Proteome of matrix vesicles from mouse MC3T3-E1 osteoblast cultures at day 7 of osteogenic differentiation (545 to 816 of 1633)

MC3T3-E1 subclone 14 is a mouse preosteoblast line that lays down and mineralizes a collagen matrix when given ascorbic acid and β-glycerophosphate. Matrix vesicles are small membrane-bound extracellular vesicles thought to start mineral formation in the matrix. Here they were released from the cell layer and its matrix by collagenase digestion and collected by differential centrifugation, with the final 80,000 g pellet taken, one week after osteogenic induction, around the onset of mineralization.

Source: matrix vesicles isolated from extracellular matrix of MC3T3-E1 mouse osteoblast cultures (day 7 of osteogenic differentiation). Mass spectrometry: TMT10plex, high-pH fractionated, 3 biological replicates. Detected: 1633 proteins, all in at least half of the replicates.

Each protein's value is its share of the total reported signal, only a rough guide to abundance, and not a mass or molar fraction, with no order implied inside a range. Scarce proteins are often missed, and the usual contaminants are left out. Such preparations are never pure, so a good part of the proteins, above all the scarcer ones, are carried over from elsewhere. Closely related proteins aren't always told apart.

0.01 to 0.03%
• Aacs, Acetoacetyl-CoA synthetase: annotated in: cytoplasm and cytosol
• Actn1, Alpha-actinin-1: annotated in: cytoplasm and cytoskeleton
• Actr1a, Alpha-centractin: annotated in: cytoplasm and cytoskeleton
• Aldh2, Aldehyde dehydrogenase, mitochondrial: annotated in: mitochondrion
• Aldh7a1, Alpha-aminoadipic semialdehyde dehydrogenase: annotated in: cytoplasm and cytosol
• Aldh9a1, 4-trimethylaminobutyraldehyde dehydrogenase: annotated in: cytoplasm and cytosol
• Ano6, Anoctamin-6: annotated in: cell membrane
• Anp32b, Acidic leucine-rich nuclear phosphoprotein 32 family member B: annotated in: nucleus
• Aoc3, Amine oxidase [copper-containing] 3: annotated in: cell membrane
• Arf3, ADP-ribosylation factor 3: annotated in: Golgi and cytoplasm
• Arpc1b, Actin-related protein 2/3 complex subunit 1B: annotated in: cytoplasm and cytoskeleton
• Arpc4, Actin-related protein 2/3 complex subunit 4: annotated in: cytoplasm and cytoskeleton
• Atp5f1e, ATP synthase F(1) complex subunit epsilon, mitochondrial: annotated in: mitochondrion
• Basp1, Brain acid soluble protein 1: annotated in: cell membrane and cell projection
• Bsg, Basigin: annotated in: cell membrane and photoreceptor inner segment
• Bst2, Bone marrow stromal antigen 2: annotated in: Golgi and cell membrane
• Bzw1, eIF5-mimic protein 2
• Cad, Multifunctional protein CAD: annotated in: cytoplasm and nucleus
• Calm1, Calmodulin-1: annotated in: cytoplasm and cytoskeleton
• Calu, Calumenin: annotated in: endoplasmic reticulum and Golgi
• Capn2, Calpain-2 catalytic subunit: annotated in: cytoplasm and cell membrane
• Capza2, F-actin-capping protein subunit alpha-2
• Cav1, Caveolin-1: annotated in: Golgi and cell membrane
• Cavin1, Caveolae-associated protein 1: annotated in: membrane and caveola
• Chmp3, Charged multivesicular body protein 3: annotated in: cytoplasm and cytosol
• Clic4, Chloride intracellular channel protein 4: annotated in: cytoplasm and cytoskeleton
• Col6a6, Collagen alpha-6(VI) chain: annotated in: secreted and extracellular space
• Coro1b, Coronin-1B: annotated in: cytoplasm and cytoskeleton
• Cul2, Cullin-2: annotated in: nucleus
• Dcn, Decorin: annotated in: secreted and extracellular space
• Ddah2, Putative hydrolase DDAH2: annotated in: cytoplasm and mitochondrion
• Dpp3, Dipeptidyl peptidase 3: annotated in: cytoplasm and cytosol
• Dynll1, Dynein light chain 1, cytoplasmic: annotated in: cytoplasm and cytoskeleton
• Ecm1, Extracellular matrix protein 1: annotated in: secreted and extracellular space
• Edil3, EGF-like repeat and discoidin I-like domain-containing protein 3: annotated in: secreted
• Efemp1, EGF-containing fibulin-like extracellular matrix protein 1: annotated in: secreted and extracellular space
• Epb41l1, Band 4.1-like protein 1: annotated in: cytoplasm and cytoskeleton
• Fabp5, Fatty acid-binding protein 5: annotated in: cytoplasm and nucleus
• Farp1, FERM, ARHGEF and pleckstrin domain-containing protein 1: annotated in: cell membrane and synapse
• Fech, Ferrochelatase, mitochondrial: annotated in: mitochondrion
• Fhod1, FH1/FH2 domain-containing protein 1: annotated in: cytoplasm and cytosol
• Fkbp4, Peptidyl-prolyl cis-trans isomerase FKBP4: annotated in: cytoplasm and cytosol
• Flot2, Flotillin-2: annotated in: cell membrane and membrane
• Fmnl3, Formin-like protein 3: annotated in: cytoplasm and cell membrane
• Fst, Follistatin: annotated in: secreted and nucleus
• Fus, RNA-binding protein FUS: annotated in: nucleus
• Fzd2, Frizzled-2: annotated in: membrane and cell membrane
• Gas6, Growth arrest-specific protein 6: annotated in: secreted
• Glb1, Beta-galactosidase: annotated in: lysosome
• Golim4, Golgi integral membrane protein 4: annotated in: Golgi and endosome membrane
• Grhl2, Grainyhead-like protein 2 homolog: annotated in: nucleus and membrane
• Gstm1, Glutathione S-transferase Mu 1: annotated in: cytoplasm
• Gsto1, Glutathione S-transferase omega-1: annotated in: cytoplasm and cytosol
• Gtpbp1, GTP-binding protein 1: annotated in: cytoplasm
• Gyg1, Glycogenin-1: annotated in: cytoplasm and nucleus
• H3-5, Histone H3.3C: annotated in: nucleus and chromosome
• Hexb, Beta-hexosaminidase subunit beta: annotated in: lysosome and cytoplasmic vesicle
• Hfe, Hereditary hemochromatosis protein homolog: annotated in: cell membrane
• Hgf, Hepatocyte growth factor
• Hnrnpc, Heterogeneous nuclear ribonucleoproteins C1/C2: annotated in: nucleus
• Hnrnpk, Heterogeneous nuclear ribonucleoprotein K: annotated in: cytoplasm and nucleus
• Hprt1, Hypoxanthine-guanine phosphoribosyltransferase: annotated in: cytoplasm
• Hsd17b11, Estradiol 17-beta-dehydrogenase 11: annotated in: endoplasmic reticulum and lipid droplet
• Hsp90b1, Endoplasmin: annotated in: endoplasmic reticulum and sarcoplasmic reticulum lumen
• Hsph1, Heat shock protein 105 kDa: annotated in: cytoplasm and nucleus
• Huwe1, E3 ubiquitin-protein ligase HUWE1: annotated in: cytoplasm and nucleus
• Ilf3, Interleukin enhancer-binding factor 3: annotated in: nucleus and nucleolus
• Inpp5a, Inositol polyphosphate-5-phosphatase A: annotated in: cell membrane and cell projection
• Ipo5, Importin-5: annotated in: cytoplasm and nucleus
• Ipo9, Importin-9: annotated in: cytoplasm and nucleus
• Itga1, Integrin alpha-1: annotated in: membrane
• Kif5b, Kinesin-1 heavy chain: annotated in: cytoplasm and cytoskeleton
• Lap3, Cytosol aminopeptidase: annotated in: cytoplasm
• Lgals3bp, Galectin-3-binding protein: annotated in: secreted and extracellular space
• Lman2, Vesicular integral-membrane protein VIP36: annotated in: Golgi
• M6pr, Cation-dependent mannose-6-phosphate receptor: annotated in: lysosome
• Man1b1, Endoplasmic reticulum mannosyl-oligosaccharide 1,2-alpha-mannosidase: annotated in: endoplasmic reticulum
• Mapk1, Mitogen-activated protein kinase 1: annotated in: cytoplasm and cytoskeleton
• Me1, NADP-dependent malic enzyme: annotated in: cytoplasm
• Mgat2, Alpha-1,6-mannosyl-glycoprotein 2-beta-N-acetylglucosaminyltransferase: annotated in: Golgi
• Mmp14, Matrix metalloproteinase-14: annotated in: cell membrane and melanosome
• Mmp2, 72 kDa type IV collagenase: annotated in: secreted and extracellular space
• Mtpn, Myotrophin: annotated in: cytoplasm and nucleus
• Naga, Alpha-N-acetylgalactosaminidase: annotated in: lysosome
• Napa, Alpha-soluble NSF attachment protein: annotated in: cell membrane
• Ncl, Nucleolin: annotated in: nucleus and nucleolus
• Nfix, Nuclear factor 1 X-type: annotated in: nucleus
• Npc2, NPC intracellular cholesterol transporter 2: annotated in: secreted and endoplasmic reticulum
• Nsf, Vesicle-fusing ATPase: annotated in: cytoplasm
• Nt5c, 5'(3')-deoxyribonucleotidase, cytosolic type: annotated in: cytoplasm
• Nt5e, 5'-nucleotidase: annotated in: cell membrane
• Nucb1, Nucleobindin-1: annotated in: Golgi and cytoplasm
• P10404, MLV-related proviral Env polyprotein: annotated in: virion membrane and cell membrane
• Pabpc4, Polyadenylate-binding protein
• Pfkl, ATP-dependent 6-phosphofructokinase, liver type: annotated in: cytoplasm
• Pgp, Glycerol-3-phosphate phosphatase
• Phb1, Prohibitin 1: annotated in: mitochondrion and nucleus
• Phb2, Prohibitin-2: annotated in: mitochondrion and cytoplasm
• Pip4p2, Type 2 phosphatidylinositol 4,5-bisphosphate 4-phosphatase: annotated in: late endosome membrane and lysosome
• Pls3, Plastin-3: annotated in: cytoplasm
• Prdx5, Peroxiredoxin-5, mitochondrial: annotated in: mitochondrion and cytoplasm
• Prkaca, cAMP-dependent protein kinase catalytic subunit alpha: annotated in: cytoplasm and cell membrane
• Psmb10, Proteasome subunit beta type-10: annotated in: cytoplasm and nucleus
• Psmb4, Proteasome subunit beta type-4: annotated in: cytoplasm and nucleus
• Psmb5, Proteasome subunit beta type-5: annotated in: cytoplasm and nucleus
• Psmc4, 26S proteasome regulatory subunit 6B: annotated in: cytoplasm and nucleus
• Psmc5, 26S proteasome regulatory subunit 8: annotated in: cytoplasm and nucleus
• Psmd11, 26S proteasome non-ATPase regulatory subunit 11
• Psmd13, 26S proteasome non-ATPase regulatory subunit 13
• Psme2, Proteasome activator complex subunit 2
• Ptk7, Inactive tyrosine-protein kinase 7: annotated in: membrane and cell junction
• Ptpn13, Tyrosine-protein phosphatase non-receptor type 13: annotated in: cytoplasm and cytoskeleton
• Rab14, Ras-related protein Rab-14: annotated in: recycling endosome and early endosome membrane
• Rab34, Ras-related protein Rab-34: annotated in: cytoplasm and Golgi
• Rap1b, Ras-related protein Rap-1b: annotated in: cell membrane and cytoplasm
• Rcn3, Reticulocalbin-3: annotated in: endoplasmic reticulum
• Rer1, Protein RER1: annotated in: Golgi
• Rpn2, Dolichyl-diphosphooligosaccharide--protein glycosyltransferase subunit 2: annotated in: endoplasmic reticulum
• Sars1, Serine--tRNA ligase, cytoplasmic: annotated in: cytoplasm and nucleus
• Sdc2, Syndecan-2: annotated in: membrane
• Sdha, Succinate dehydrogenase [ubiquinone] flavoprotein subunit, mitochondrial: annotated in: mitochondrion
• Septin11, Septin-11: annotated in: cytoplasm and cytoskeleton
• Septin5, Septin-5: annotated in: cytoplasm and cytoskeleton
• Septin9, Septin-9: annotated in: cytoplasm and cytoskeleton
• Serbp1, SERPINE1 mRNA-binding protein 1: annotated in: cytoplasm and nucleus
• Serinc1, Serine incorporator 1: annotated in: endoplasmic reticulum
• Sh3gl1, Endophilin-A2: annotated in: cytoplasm and early endosome membrane
• Slc12a2, Solute carrier family 12 member 2: annotated in: basolateral cell membrane
• Slc39a14, Metal cation symporter ZIP14: annotated in: cell membrane and apical cell membrane
• Slc44a1, Choline transporter-like protein 1: annotated in: cell membrane and mitochondrion
• Smarca5, SWI/SNF-related matrix-associated actin-dependent regulator of chromatin subfamily A member 5: annotated in: nucleus and chromosome
• Snrpa, U1 small nuclear ribonucleoprotein A: annotated in: nucleus
• Snrpd2, Small nuclear ribonucleoprotein Sm D2: annotated in: cytoplasm and cytosol
• Sod2, Superoxide dismutase [Mn], mitochondrial: annotated in: mitochondrion
• Srsf3, Serine/arginine-rich splicing factor 3: annotated in: nucleus and cytoplasm
• Ssr3, Translocon-associated protein subunit gamma: annotated in: endoplasmic reticulum
• Stat3, Signal transducer and activator of transcription 3: annotated in: cytoplasm and nucleus
• Steap3, Metalloreductase STEAP3: annotated in: endosome membrane
• Stom, Stomatin: annotated in: cell membrane and cytoplasm
• Stt3a, Dolichyl-diphosphooligosaccharide--protein glycosyltransferase subunit STT3A: annotated in: endoplasmic reticulum
• Tgm2, Protein-glutamine gamma-glutamyltransferase 2: annotated in: cytoplasm and cytosol
• Tm9sf4, Transmembrane 9 superfamily member 4: annotated in: membrane and Golgi
• Tmed3, Transmembrane emp24 domain-containing protein 3: annotated in: endoplasmic reticulum and Golgi
• Top2b, DNA topoisomerase 2-beta: annotated in: nucleus and nucleolus
• Tpm2, Tropomyosin beta chain: annotated in: cytoplasm and cytoskeleton
• Trim28, Transcription intermediary factor 1-beta: annotated in: nucleus
• Tsg101, Tumor susceptibility gene 101 protein: annotated in: cytoplasm and early endosome membrane
• Tsn, Translin: annotated in: cytoplasm and nucleus
• Txn, Thioredoxin: annotated in: nucleus and cytoplasm
• Uap1l1, UDP-N-acetylhexosamine pyrophosphorylase-like protein 1
• Uba1, Ubiquitin-like modifier-activating enzyme 1: annotated in: cytoplasm and mitochondrion
• Uggt1, UDP-glucose:glycoprotein glucosyltransferase 1: annotated in: endoplasmic reticulum
• Uso1, General vesicular transport factor p115: annotated in: cytoplasm and cytosol
• Vapa, Vesicle-associated membrane protein-associated protein A: annotated in: endoplasmic reticulum and cell membrane
• Wdr12, Ribosome biogenesis protein WDR12: annotated in: nucleus and nucleolus
• Xpot, Exportin-T: annotated in: nucleus and cytoplasm

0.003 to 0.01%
• Abcf2, ATP-binding cassette sub-family F member 2
• Acadl, Long-chain specific acyl-CoA dehydrogenase, mitochondrial: annotated in: mitochondrion
• Adamts5, A disintegrin and metalloproteinase with thrombospondin motifs 5: annotated in: secreted and extracellular space
• Antxr1, Anthrax toxin receptor 1: annotated in: cell membrane and cell projection
• Arl3, ADP-ribosylation factor-like protein 3: annotated in: Golgi and cytoplasm
• Arpc5l, Actin-related protein 2/3 complex subunit 5-like protein: annotated in: cytoplasm and cytoskeleton
• Atp2b4, Plasma membrane calcium-transporting ATPase 4: annotated in: membrane and cell projection
• Atp7a, Copper-transporting ATPase 1: annotated in: Golgi and cell membrane
• Baiap2, BAR/IMD domain-containing adapter protein 2: annotated in: cytoplasm and membrane
• Bcap31, B-cell receptor-associated protein 31: annotated in: endoplasmic reticulum
• Capza1, F-actin-capping protein subunit alpha-1: annotated in: cytoplasm and cytoskeleton
• Cdk4, Cyclin-dependent kinase 4: annotated in: cytoplasm and nucleus
• Clic1, Chloride intracellular channel protein 1: annotated in: nucleus and cytoplasm
• Cnn2, Calponin-2
• Cnn3, Calponin-3
• Col1a1, Collagen alpha-1(I) chain: annotated in: secreted and extracellular space
• Cr1l, Complement component receptor 1-like protein: annotated in: membrane
• Cspg4, Chondroitin sulfate proteoglycan 4: annotated in: cell membrane and apical cell membrane
• Ctnnb1, Catenin beta-1: annotated in: cytoplasm and nucleus
• Ctsd, Cathepsin D: annotated in: lysosome and melanosome
• Dag1, Dystroglycan 1: annotated in: secreted and extracellular space
• Dcxr, L-xylulose reductase: annotated in: membrane and apical cell membrane
• Ddx39a, ATP-dependent RNA helicase DDX39A: annotated in: nucleus and cytoplasm
• Dhx9, ATP-dependent RNA helicase A: annotated in: nucleus and nucleoplasm
• Dkc1, H/ACA ribonucleoprotein complex subunit DKC1: annotated in: nucleus and nucleolus
• Ece1, Endothelin-converting enzyme 1: annotated in: cell membrane
• Ecpas, Proteasome adapter and scaffold protein ECM29: annotated in: endoplasmic reticulum and endosome
• Eif3j1, Eukaryotic translation initiation factor 3 subunit J-A: annotated in: cytoplasm
• Enpp1, Ectonucleotide pyrophosphatase/phosphodiesterase family member 1: annotated in: cell membrane and basolateral cell membrane
• Esd, S-formylglutathione hydrolase: annotated in: cytoplasm and cytoplasmic vesicle
• Fdps, Farnesyl pyrophosphate synthase: annotated in: cytoplasm
• Ganab, Neutral alpha-glucosidase AB: annotated in: endoplasmic reticulum and Golgi
• Gmds, GDP-mannose 4,6 dehydratase
• Got2, Aspartate aminotransferase, mitochondrial: annotated in: mitochondrion and cell membrane
• Gpc1, Glypican-1: annotated in: cell membrane and endosome
• Grem1, Gremlin-1: annotated in: secreted
• H2-L, H-2 class I histocompatibility antigen, L-D alpha chain: annotated in: membrane
• Hadh, Hydroxyacyl-coenzyme A dehydrogenase, mitochondrial: annotated in: mitochondrion and nucleus
• Hnrnpab, Heterogeneous nuclear ribonucleoprotein A/B: annotated in: nucleus and cytoplasm
• Hnrnpr, Heterogeneous nuclear ribonucleoprotein R
• Ide, Insulin-degrading enzyme: annotated in: cytoplasm and cytosol
• Idh2, Isocitrate dehydrogenase [NADP], mitochondrial: annotated in: mitochondrion
• Igsf8, Immunoglobulin superfamily member 8: annotated in: cell membrane
• Itga11, Integrin alpha-11: annotated in: membrane
• Itga3, Integrin alpha-3: annotated in: cell membrane and cell projection
• Jam3, Junctional adhesion molecule C: annotated in: cell membrane and cell junction
• Jtb, Protein JTB: annotated in: membrane and mitochondrion
• Kras, GTPase KRas: annotated in: cell membrane and endomembrane system
• Lamc1, Laminin subunit gamma-1: annotated in: secreted and extracellular space
• Lima1, LIM domain and actin-binding protein 1: annotated in: cytoplasm and cell junction
• Lta4h, Leukotriene A-4 hydrolase: annotated in: cytoplasm
• Ly75, Lymphocyte antigen 75: annotated in: membrane
• Mxra8, Matrix remodeling-associated protein 8: annotated in: cell membrane and cell junction
• Myo7a, Unconventional myosin-VIIa: annotated in: cytoplasm and cell cortex
• Naa15, N-alpha-acetyltransferase 15, NatA auxiliary subunit: annotated in: cytoplasm and nucleus
• Nars1, Asparagine--tRNA ligase, cytoplasmic: annotated in: cytoplasm
• Ncbp1, Nuclear cap-binding protein subunit 1: annotated in: nucleus and cytoplasm
• Nid2, Nidogen-2: annotated in: secreted and extracellular space
• Npepps, Puromycin-sensitive aminopeptidase: annotated in: cytoplasm and cytosol
• Pebp1, Phosphatidylethanolamine-binding protein 1: annotated in: cytoplasm
• Pgm3, Phosphoacetylglucosamine mutase
• Plcb4, 1-phosphatidylinositol 4,5-bisphosphate phosphodiesterase
• Plcd3, 1-phosphatidylinositol 4,5-bisphosphate phosphodiesterase delta-3: annotated in: membrane and cytoplasm
• Plscr3, Phospholipid scramblase 3: annotated in: mitochondrion and nucleus
• Plxnd1, Plexin-D1: annotated in: cell membrane and cell projection
• Ppid, Peptidyl-prolyl cis-trans isomerase D: annotated in: cytoplasm and nucleus
• Ppp2cb, Serine/threonine-protein phosphatase 2A catalytic subunit beta isoform: annotated in: cytoplasm and nucleus
• Ppp2r5a, Serine/threonine-protein phosphatase 2A 56 kDa regulatory subunit alpha isoform: annotated in: cytoplasm and nucleus
• Ppp5c, Serine/threonine-protein phosphatase 5: annotated in: nucleus and cytoplasm
• Prdx2, Peroxiredoxin-2: annotated in: cytoplasm
• Prkag1, 5'-AMP-activated protein kinase subunit gamma-1
• Prss23, Serine protease 23: annotated in: secreted
• Psap, Prosaposin: annotated in: secreted and lysosome
• Psat1, Phosphoserine aminotransferase
• Psmb6, Proteasome subunit beta type-6: annotated in: cytoplasm and nucleus
• Ptma, Prothymosin alpha: annotated in: nucleus
• Ptpra, Receptor-type tyrosine-protein phosphatase alpha: annotated in: cell membrane and cell junction
• Pus7, Pseudouridylate synthase 7 homolog: annotated in: nucleus
• Pygb, Glycogen phosphorylase, brain form
• Rab18, Ras-related protein Rab-18: annotated in: endoplasmic reticulum and Golgi
• Rai14, Ankycorbin: annotated in: cytoplasm and cytoskeleton
• Rap1gds1, Rap1 GTPase-GDP dissociation stimulator 1: annotated in: cytoplasm and cytosol
• Reep5, Receptor expression-enhancing protein 5: annotated in: endoplasmic reticulum and sarcoplasmic reticulum membrane
• Rhbdf1, Inactive rhomboid protein 1: annotated in: endoplasmic reticulum and Golgi
• Rnf13, E3 ubiquitin-protein ligase RNF13: annotated in: endoplasmic reticulum and late endosome membrane
• Rplp2, Large ribosomal subunit protein P2
• Rps29, Small ribosomal subunit protein uS14: annotated in: cytoplasm and cytosol
• Sdhb, Succinate dehydrogenase [ubiquinone] iron-sulfur subunit, mitochondrial: annotated in: mitochondrion
• Slc35f6, Solute carrier family 35 member F6: annotated in: mitochondrion and lysosome
• Srgap2, SLIT-ROBO Rho GTPase-activating protein 2: annotated in: cell membrane and cell projection
• Ston1, Stonin-1: annotated in: cytoplasm and membrane
• Stx12, Syntaxin-12: annotated in: endosome membrane and Golgi
• Stxbp1, Syntaxin-binding protein 1: annotated in: cytoplasm and cytosol
• Sub1, Activated RNA polymerase II transcriptional coactivator p15: annotated in: nucleus
• Taok1, Serine/threonine-protein kinase TAO1: annotated in: cytoplasm
• Tbc1d15, TBC1 domain family member 15: annotated in: cytoplasm
• Tbcd, Tubulin-specific chaperone D: annotated in: cell junction and tight junction
• Tfrc, Transferrin receptor protein 1: annotated in: cell membrane and melanosome
• Timp2, Metalloproteinase inhibitor 2: annotated in: secreted
• Tjp1, Tight junction protein 1: annotated in: cell membrane and cell junction
• Tm7sf3, Transmembrane 7 superfamily member 3: annotated in: cell membrane
• Tmed10, Transmembrane emp24 domain-containing protein 10: annotated in: endoplasmic reticulum and Golgi
• Tmed7, Transmembrane p24-trafficking protein 7
• Tmem43, Transmembrane protein 43: annotated in: endoplasmic reticulum and nucleus
• Tpst1, Protein-tyrosine sulfotransferase 1: annotated in: Golgi
• Trip10, Cdc42-interacting protein 4: annotated in: cytoplasm and cytoskeleton
• Tspan14, Tetraspanin-14: annotated in: cell membrane
• Tubb5, Tubulin beta-5 chain: annotated in: cytoplasm and cytoskeleton
• Txnrd1, Thioredoxin reductase 1, cytoplasmic: annotated in: cytoplasm
• Ube2n, Ubiquitin-conjugating enzyme E2 N: annotated in: nucleus and cytoplasm
• Ube2v1, Ubiquitin-conjugating enzyme E2 variant 1: annotated in: nucleus
• Upf1, Regulator of nonsense transcripts 1: annotated in: cytoplasm and p-body
• Vars1, Valine--tRNA ligase
• Vbp1, Prefoldin subunit 3: annotated in: cytoplasm and nucleus
• Vcam1, Vascular cell adhesion protein 1: annotated in: cell membrane and secreted
• Washc5, WASH complex subunit 5: annotated in: cytoplasm and cytosol